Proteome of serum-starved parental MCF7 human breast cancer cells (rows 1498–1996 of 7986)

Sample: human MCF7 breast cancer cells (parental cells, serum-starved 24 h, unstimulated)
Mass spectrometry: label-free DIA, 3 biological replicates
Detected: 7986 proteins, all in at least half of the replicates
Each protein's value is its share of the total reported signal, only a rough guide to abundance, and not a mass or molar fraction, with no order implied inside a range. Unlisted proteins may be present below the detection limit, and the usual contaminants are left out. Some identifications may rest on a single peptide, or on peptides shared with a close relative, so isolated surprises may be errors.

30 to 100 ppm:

AAAS
AAMP
AASDHPPT
ABCD3
ABCF2
ABHD10
ACAA1
ACADSB
ACO1
ACSF3
ACTR1A
ADAM15
ADNP
AGL
AKR7A2
ALAD
ALDH1B1
ALDH4A1
ALDH5A1
ALG5
ANXA3
AP1S1
ARF1
ARF4
ARF6
ARFIP1
ARL6IP5
ARL8B
ARPC1A
ATAD1
ATAD3A
ATL3
ATP5MK
ATP6V0A1
ATP6V1B2
ATP6V1C1
B4GALT3
BACC1
BAIAP2
BAX
BAZ1B
BCAT2
BCCIP
BPHL
BPNT2
BRI3BP
BUD31
BYSL
C12orf57
CA12
CARM1
CASP6
CCDC124
CCDC22
CDK5
CEPT1
CFL2
CGGBP1
CHD1L
CHERP
CHMP1A
CHMP2A
CHMP4A
CHTOP
CIAPIN1
CISD1
CKAP4
CKS1B
CLPTM1
CNNM3
CNOT1
COG3
COLGALT1
COMMD10
COPE
COPG2
COPS5
COPS6
CORO1A
COX20
CPOX
CPSF3
CSTF3
CTBP1
CTNND1
CTPS2
CUL3
CWF19L2
CZIB
DBNL
DCUN1D1
DDB2
DDRGK1
DDX20
DFFA
DHRS4
DIS3
DKC1
DNAJA3
DNAJB11
DNMT1
DNPH1
DPYSL2
DRAP1
DUSP23
DYNLL1
EBNA1BP2
ECI2
EHD4
EIF1
EIF1AX
EIF2B4
EIF2B5
EIF4A2
ELAPOR1
ELP3
EMC2
EMD
ENOPH1
EPHX1
EPS15L1
EPS8L2
ERLIN2
ERMP1
ERO1A
ERP44
EXOSC10
EXOSC2
EXOSC3
EXOSC4
EXOSC8
EXOSC9
FAHD1
FAM120A
FAM50A
FAM98A
FBXO22
FECH
FIP1L1
FLII
FLYWCH2
FOXK1
FRG1
FUBP3
GABARAPL2
GAPVD1
GAR1
GATA3
GATAD2B
GCDH
GCLC
GIGYF2
GLRX5
GLS
GLYR1
GMPR2
GOLPH3
GOLPH3L
GPHN
GPKOW
GPX4
GREB1
GRK2
GRPEL1
GRWD1
GSK3B
GSN
GSTK1
GSTZ1
GTF3C1
HDAC1
HDDC2
HDHD5
HEATR6
HEBP1
HID1
HMBS
HMCES
HMOX2
HNMT
HSDL1
HSPA2
HTATSF1
HTRA2
IAH1
IFI30
ILKAP
INF2
INPP5F
INTS3
INTS7
IPO9
ISYNA1
KDM1A
KIF2A
KLC1
KPNA6
KRAS
KRR1
KTN1
L2HGDH
LAMTOR3
LARP1
LARP4B
LAS1L
LBR
LIN7C
LPCAT1
LRRFIP1
LSM14B
LSM5
LUC7L
LYPLA2
M6PR
MAD2L1
MAGOHB
MAPT
MARCKSL1
ME2
MEPCE
METAP2
METTL1
MGMT
MIX23
MKI67
MLPH
MMS19
MOV10
MPDU1
MPG
MPST
MRE11
MRPL1
MRPL10
MRPL11
MRPL15
MRPL18
MRPL3
MRPL37
MRPL39
MRPL4
MRPL44
MRPL46
MRPL47
MRPL49
MRPL53
MRPS12
MRPS18B
MRPS25
MRPS31
MRPS35
MRPS5
MRPS6
MRPS9
MSTO1
MT-ATP6
MTHFD1L
MVK
MYCBP
MYO1D
NCAPD2
NCAPH
NDRG3
NDUFA13
NDUFA7
NDUFA8
NDUFB3
NDUFB6
NDUFB8
NDUFS7
NDUFV2
NELFA
NFIB
NIBAN2
NIF3L1
NIP7
NIPSNAP2
NNT
NOL9
NOLC1
NOP16
NOP56
NPEPL1
NPLOC4
NSDHL
NT5DC1
NT5DC3
NTPCR
NUBP2
NUCB1
NUCB2
NUDT16L1
NUP107
NUP153
NUP205
NUP54
NUP62
NUP85
NUP98
OCIAD1
OGA
OGT
OSBP
OSGEP
OSTF1
OTUD6B
OVCA2
OXA1L
OXCT1
P4HA2
PAAF1
PAF1
PAK4
PAPOLA
PC
PCYT1A
PDAP1
PDCL3
PDIA5
PDLIM1
PDLIM7
PDS5A
PEF1
PES1
PHF5A
PHPT1
PITPNA
PLOD2
PLOD3
PLPBP
PLS1
POLDIP3
POLR1C
POLR1D
POLR1G
POLR2A
PPAT
PPIG
PPIL1
PPP1R12A
PPP1R14B
PPP1R7
PPP2R5C
PPP2R5D
PPP3R1
PPP4C
PPP6C
PRIMPOL
PRKCI
PRKRA
PRPS2
PRRC1
PRRC2C
PSIP1
PSMF1
PSMG2
PSPH
PTPN11
PUS7
PWP1
PYCR3
RAB11B
RAB25
RAB2A
RAB4B
RABGGTA
RABL6
RANBP3
RAP1A
RBBP9
RBM17
RBM28
RBM4
RBM42
RDH11
RDX
RECQL
RFC2
RFC4
RHEB
RHOG
RMDN1
RMDN3
RPE
RPL26
RPP30
RPRD1B
RPS6KA3
RRBP1
RRM1
RTF1
RUFY1
RUNDC1
S100A10
SACM1L
SAFB
SAFB2
SAR1B
SART1
SCARB2
SDF2L1
SDHB
SEC23A
SEC23IP
SEC61B
SELENOI
SF3A2
SGPL1
SH3GL1
SIN3A
SKIC8
SLC12A2
SLC25A13
SLC35B2
SLC4A1AP
SLX9
SMC3
SMN1
SNAP29
SNX27
SNX6
SOD2
SORT1
SPAG7
SPTLC2
SRPRB
SRRM1
SRSF10
STK26
STMN1
STXBP3
SUMO1
SURF4
TAF15
TBC1D9B
TBCC
TBCE
TBL2
TCAF1
TCEAL4
TCF25
TFAP2C
TFB2M
THOC2
THOP1
THUMPD1
TIA1
TIGAR
TIPRL
TJP2
TK1
TMCO1
TMEM205
TMEM33
TMX3
TNKS1BP1
TNPO2
TOM1L1
TOR1AIP1
TPM1
TRAPPC2L
TRIP13
TRMT2B
TRNT1
TSNAX
TSPYL5
TSR1
UBA5
UBA6
UBE2O
UBE2T
UBFD1
UBL5
UBQLN1
UCHL3
UFC1
UQCC2
UQCR10
UROD
USP32
UTP14A
VAMP8
VASP
VPS4A
WDR18
WDR43
WDR82
XPO7
YME1L1
ZC3H11A
ZC3H14
ZC3H15
ZFPL1
ZFR
ZNF207
ZNF638
ZNF644
ZNF706
ZYX